# fliN (Flagellar motor switch protein FliN) in Clostridioides difficile

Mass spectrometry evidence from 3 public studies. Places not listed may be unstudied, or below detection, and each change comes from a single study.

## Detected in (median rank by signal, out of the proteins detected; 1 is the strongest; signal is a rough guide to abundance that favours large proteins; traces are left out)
  cultured cells; rank 650 of 1600 (3 studies, 440 to 670)
  cultured cells (Clostridioides difficile with Agathobacter rectalis); rank 690 of 1700 (1 study)

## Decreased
  co-culture with Agathobacter rectalis vs mono-culture, in Clostridioides difficile 630 grown anaerobically in mGAM medium: 1.8x (n=4)